**THY1 – Thy-1 membrane glycoprotein in Equus caballus**

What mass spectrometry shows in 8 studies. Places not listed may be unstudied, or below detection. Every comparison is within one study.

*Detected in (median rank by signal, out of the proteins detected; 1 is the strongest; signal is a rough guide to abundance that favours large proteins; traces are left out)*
- common digital extensor tendon	no. 48 of 3800 (1 study)
- superficial digital flexor tendon	no. 72 of 4600 (1 study)
- deep digital flexor tendon	no. 68 of 3900 (1 study)
- dental pulp	no. 190 of 880 (1 study)
- articular cartilage	no. 490 of 3000 (1 study)
- myofibroblasts	no. 520 of 3200 (1 study)
- right atrium	no. 590 of 3900 (2 studies, 230 to 940)
- endometrium	no. 600 of 2000 (1 study)
- left atrium	no. 760 of 3100 (3 studies, 190 to 1400)
- right ventricle	no. 1100 of 4600 (1 study)
- left ventricle	no. 1100 of 3600 (2 studies, 570 to 1600)